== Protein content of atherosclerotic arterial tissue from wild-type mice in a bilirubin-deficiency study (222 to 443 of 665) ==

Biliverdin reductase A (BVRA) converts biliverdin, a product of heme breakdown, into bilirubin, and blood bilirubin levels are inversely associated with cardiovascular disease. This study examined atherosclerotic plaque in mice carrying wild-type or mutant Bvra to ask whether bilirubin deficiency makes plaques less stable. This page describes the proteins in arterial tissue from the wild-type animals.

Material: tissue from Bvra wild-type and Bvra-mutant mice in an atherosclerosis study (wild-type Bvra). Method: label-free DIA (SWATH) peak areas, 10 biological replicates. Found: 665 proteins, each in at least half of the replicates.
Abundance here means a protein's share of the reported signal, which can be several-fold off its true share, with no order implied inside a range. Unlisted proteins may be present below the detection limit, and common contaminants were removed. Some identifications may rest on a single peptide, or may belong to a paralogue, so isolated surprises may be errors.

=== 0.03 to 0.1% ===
gene	protein_name
Actn4	Alpha-actinin-4
Actr3	Actin-related protein 3
Aoc3	Amine oxidase [copper-containing] 3
Atp5pf	ATP synthase peripheral stalk subunit F6, mitochondrial
Capg	Macrophage-capping protein
Ces1c	Carboxylesterase 1C
Cs	Citrate synthase, mitochondrial
Cstb	Cystatin-B
Ctsz	Cathepsin Z
Dcn	Decorin
Dld	Dihydrolipoyl dehydrogenase, mitochondrial
Eef1d	Elongation factor 1-delta
Erp29	Endoplasmic reticulum resident protein 29
Esyt1	Extended synaptotagmin-1
Fkbp1a	Peptidyl-prolyl cis-trans isomerase FKBP1A
Hsp90aa1	Heat shock protein HSP 90-alpha
Itgb1	Integrin beta-1
Mug1	Murinoglobulin-1
Mylk	Myosin light chain kinase, smooth muscle
Pdlim1	PDZ and LIM domain protein 1
Pgam2	Phosphoglycerate mutase 2
Pnp	Purine nucleoside phosphorylase
Prkcsh	Glucosidase 2 subunit beta
Rab1a	Ras-related protein Rab-1A
Rcn3	Reticulocalbin-3
Rpl22	Large ribosomal subunit protein eL22
Rps12	Small ribosomal subunit protein eS12
Scgb1a1	Uteroglobin
Srsf2	Serine/arginine-rich splicing factor 2
Tnc	Tenascin
Uba1	Ubiquitin-like modifier-activating enzyme 1
Vat1	Synaptic vesicle membrane protein VAT-1 homolog
Wdr1	WD repeat-containing protein 1
Ywhaq	14-3-3 protein theta

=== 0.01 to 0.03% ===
symbol	protein
Acaa2	3-ketoacyl-CoA thiolase, mitochondrial
Acadl	Long-chain specific acyl-CoA dehydrogenase, mitochondrial
Acat1	Acetyl-CoA acetyltransferase, mitochondrial
Ace	Angiotensin-converting enzyme
Adipoq	Adiponectin
Aebp1	Adipocyte enhancer-binding protein 1
Ahcy	Adenosylhomocysteinase
Akr1a1	Aldo-keto reductase family 1 member A1
Alyref	THO complex subunit 4
Anxa4	Annexin A4
Apoa2	Apolipoprotein A-II
Apob	Apolipoprotein B-100
Arf1	ADP-ribosylation factor 1
Arf4	ADP-ribosylation factor 4
Arhgdib	Rho GDP-dissociation inhibitor 2
Arpc2	Actin-related protein 2/3 complex subunit 2
Arpc3	Actin-related protein 2/3 complex subunit 3
Asah1	Acid ceramidase
Aspn	Asporin
Atp5f1c	ATP synthase F(1) complex subunit gamma, mitochondrial
Atp5f1d	ATP synthase F(1) complex subunit delta, mitochondrial
Atp5me	ATP synthase F(0) complex subunit e, mitochondrial
Atp5pd	ATP synthase peripheral stalk subunit d, mitochondrial
Atp6v1b2	V-type proton ATPase subunit B, brain isoform
Atp6v1e1	V-type proton ATPase subunit E 1
Atp6v1g1	V-type proton ATPase subunit G 1
Canx	Calnexin
Capza1	F-actin-capping protein subunit alpha-1
Cav1	Caveolin-1
Cavin3	Caveolae-associated protein 3
Cbr2	Carbonyl reductase [NADPH] 2
Cct3	T-complex protein 1 subunit gamma
Cct8	T-complex protein 1 subunit theta
Cdc42	Cell division control protein 42 homolog
Cdh13	Cadherin-13
Cfh	Complement factor H
Clic1	Chloride intracellular channel protein 1
Col15a1	Collagen alpha-1(XV) chain
Col6a2	Collagen alpha-2(VI) chain
Coro1a	Coronin-1A
Coro1c	Coronin-1C
Cox5a	Cytochrome c oxidase subunit 5A, mitochondrial
Cox6c	Cytochrome c oxidase subunit 6C
Cox7a2	Cytochrome c oxidase subunit 7A2, mitochondrial
Csrp2	Cysteine and glycine-rich protein 2
Cyb5a	Cytochrome b5
Cyrib	CYFIP-related Rac1 interactor B
Ddost	Dolichyl-diphosphooligosaccharide--protein glycosyltransferase 48 kDa subunit
Ddt	D-dopachrome decarboxylase
Ddx39b	Spliceosome RNA helicase Ddx39b
Decr1	2,4-dienoyl-CoA reductase [(3E)-enoyl-CoA-producing], mitochondrial
Eci1	Enoyl-CoA delta isomerase 1, mitochondrial
Eef1b	Elongation factor 1-beta
Efhd2	EF-hand domain-containing protein D2
Elob	Elongin-B
Entpd2	Ectonucleoside triphosphate diphosphohydrolase 2
Etfa	Electron transfer flavoprotein subunit alpha, mitochondrial
F13a1	Coagulation factor XIII A chain
Fabp5	Fatty acid-binding protein 5
Fbln2	Fibulin-2
Fmo2	Dimethylaniline monooxygenase [N-oxide-forming] 2
Gda	Guanine deaminase
Gnai2	Guanine nucleotide-binding protein G(i) subunit alpha-2
Got2	Aspartate aminotransferase, mitochondrial
Gpx1	Glutathione peroxidase 1
Gsto1	Glutathione S-transferase omega-1
Gstp1	Glutathione S-transferase P 1
H1-0	Histone H1.0
H1-1	Histone H1.1
Hadha	Trifunctional enzyme subunit alpha, mitochondrial
Hnrnpa3	Heterogeneous nuclear ribonucleoprotein A3
Hnrnpd	Heterogeneous nuclear ribonucleoprotein D0
Hnrnph1	Heterogeneous nuclear ribonucleoprotein H
Hnrnpm	Heterogeneous nuclear ribonucleoprotein M
Hp	Haptoglobin
Hp1bp3	Heterochromatin protein 1-binding protein 3
Hspa9	Stress-70 protein, mitochondrial
Idh2	Isocitrate dehydrogenase [NADP], mitochondrial
Igfbp7	Insulin-like growth factor-binding protein 7
Itgb2	Integrin beta-2
Itih1	Inter-alpha-trypsin inhibitor heavy chain H1
Itih4	Inter alpha-trypsin inhibitor, heavy chain 4
Lamc1	Laminin subunit gamma-1
Lamp2	Lysosome-associated membrane glycoprotein 2
Lasp1	LIM and SH3 domain protein 1
Lmnb1	Lamin-B1
Lpp	Lipoma-preferred partner homolog
Ltbp4	Latent-transforming growth factor beta-binding protein 4
Macroh2a1	Core histone macro-H2A.1
Map4	Microtubule-associated protein 4
Mfap4	Microfibril-associated glycoprotein 4
Mfge8	Lactadherin
Mtpn	Myotrophin
Naca	Nascent polypeptide-associated complex subunit alpha, muscle-specific form
Ncl	Nucleolin
Nme2	Nucleoside diphosphate kinase B
Nucb1	Nucleobindin-1
Pabpc1	Polyadenylate-binding protein 1
Pcbp1	Poly(rC)-binding protein 1
Pcbp2	Poly(rC)-binding protein 2
Pdhb	Pyruvate dehydrogenase E1 component subunit beta, mitochondrial
Pdia4	Protein disulfide-isomerase A4
Pgls	6-phosphogluconolactonase
Pgm1	Phosphoglucomutase-1
Plg	Plasminogen
Plin4	Perilipin-4
Ppic	Peptidyl-prolyl cis-trans isomerase C
Prdx3	Thioredoxin-dependent peroxide reductase, mitochondrial
Psma6	Proteasome subunit alpha type-6
Psmb1	Proteasome subunit beta type-1
Psmb6	Proteasome subunit beta type-6
Psme1	Proteasome activator complex subunit 1
Psme2	Proteasome activator complex subunit 2
Ptgis	Prostacyclin synthase
Rab10	Ras-related protein Rab-10
Rab7a	Ras-related protein Rab-7a
Rap1b	Ras-related protein Rap-1b
Rbp1	Retinol-binding protein 1
Rpl10a	Large ribosomal subunit protein uL1
Rpl12	Large ribosomal subunit protein uL11
Rpl13	Large ribosomal subunit protein eL13
Rpl13a	Large ribosomal subunit protein uL13
Rpl17	Large ribosomal subunit protein uL22
Rpl19	Large ribosomal subunit protein eL19
Rpl21	Large ribosomal subunit protein eL21
Rpl23	Large ribosomal subunit protein uL14
Rpl23a	Large ribosomal subunit protein uL23
Rpl24	Large ribosomal subunit protein eL24
Rpl26	Large ribosomal subunit protein uL24
Rpl31	Large ribosomal subunit protein eL31
Rpl35a	Large ribosomal subunit protein eL33
Rpl4	Large ribosomal subunit protein uL4
Rpn2	Dolichyl-diphosphooligosaccharide--protein glycosyltransferase subunit 2
Rps10	Small ribosomal subunit protein eS10
Rps19	Small ribosomal subunit protein eS19
Rps24	Small ribosomal subunit protein eS24
Rps26	Small ribosomal subunit protein eS26
Rps3	Small ribosomal subunit protein uS3
Rps4x	Small ribosomal subunit protein eS4
Rps8	Small ribosomal subunit protein eS8
Rrbp1	Ribosome-binding protein 1
Rsu1	Ras suppressor protein 1
S100a11	Protein S100-A11
S100a8	Protein S100-A8
Scarb2	Lysosome membrane protein 2
Serpina1b	Alpha-1-antitrypsin 1-2
Serpina1c	Alpha-1-antitrypsin 1-3
Sfxn3	Sideroflexin-3
Sh3bgrl	Adapter Sh3bgrl
Snd1	Staphylococcal nuclease domain-containing protein 1
Srsf1	Serine/arginine-rich splicing factor 1
St13	Hsc70-interacting protein
Sumo3	Small ubiquitin-related modifier 3
Syncrip	Heterogeneous nuclear ribonucleoprotein Q
Tcp1	T-complex protein 1 subunit alpha
Tgfbi	Transforming growth factor-beta-induced protein ig-h3
Tgm2	Protein-glutamine gamma-glutamyltransferase 2
Tpd52l2	Tumor protein D54
Tpm2	Tropomyosin beta chain
Tpm3	Tropomyosin alpha-3 chain
Tufm	Elongation factor Tu, mitochondrial
Txndc17	Thioredoxin domain-containing protein 17
Txndc5	Thioredoxin domain-containing protein 5
Uap1l1	UDP-N-acetylhexosamine pyrophosphorylase-like protein 1
Ube2n	Ubiquitin-conjugating enzyme E2 N
Uchl1	Ubiquitin carboxyl-terminal hydrolase isozyme L1
Uqcrc2	Cytochrome b-c1 complex subunit 2, mitochondrial
Vcam1	Vascular cell adhesion protein 1
Vtn	Vitronectin

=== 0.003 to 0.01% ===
gene_name	protein
Actr2	Actin-related protein 2
Atox1	Copper transport protein ATOX1
Col1a2	Collagen alpha-2(I) chain
Col6a1	Collagen alpha-1(VI) chain
Epb41l2	Band 4.1-like protein 2
Glrx	Glutaredoxin-1
Hsd17b11	Estradiol 17-beta-dehydrogenase 11
Hspa4	Heat shock 70 kDa protein 4
Igkv3-5	Immunoglobulin kappa chain variable 3-5
Lamp1	Lysosome-associated membrane glycoprotein 1
Lrg1	Leucine-rich HEV glycoprotein
Oat	Ornithine aminotransferase, mitochondrial
Pacsin2	Protein kinase C and casein kinase substrate in neurons protein 2
Rpn1	Dolichyl-diphosphooligosaccharide--protein glycosyltransferase subunit 1
Rps13	Small ribosomal subunit protein uS15
Serpina1e	Alpha-1-antitrypsin 1-5
Serpinf2	Alpha-2-antiplasmin
Tardbp	TAR DNA-binding protein 43
Tmem43	Transmembrane protein 43